# At3g10405 – At3g10405 in Arabidopsis thaliana [AT3G10405]

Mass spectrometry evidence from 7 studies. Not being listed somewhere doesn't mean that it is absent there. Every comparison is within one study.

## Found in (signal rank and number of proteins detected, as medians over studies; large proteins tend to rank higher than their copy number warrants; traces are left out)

- whole plant; rank 2300 of 7700 (2 studies, 1300 to 3200)
- seedling; rank 3300 of 6200 (4 studies, 2300 to 4500)

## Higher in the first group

- Arabidopsis thaliana plants; carbon starvation vs control with carbon, in atg8 nine-gene mutant: 1.6× (n=4)

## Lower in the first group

- leaves of mature rosette of Arabidopsis thaliana; ciaf1-1 mutant vs wild type Col-0: 1.3× (n=2)
- Arabidopsis thaliana Col-0 plants; nitrogen starvation vs control with nitrogen: 5.8× (n=4)
- Arabidopsis thaliana plants; carbon starvation vs control with carbon, in atg5 knockout: 2.7× (n=4)
- Arabidopsis thaliana plants; nitrogen starvation vs control with nitrogen, in atg5 knockout: 32× (n=4)
- Arabidopsis thaliana plants; carbon starvation vs control with carbon, in atg7 knockout: 1.6× (n=4); this study has 2 more such comparisons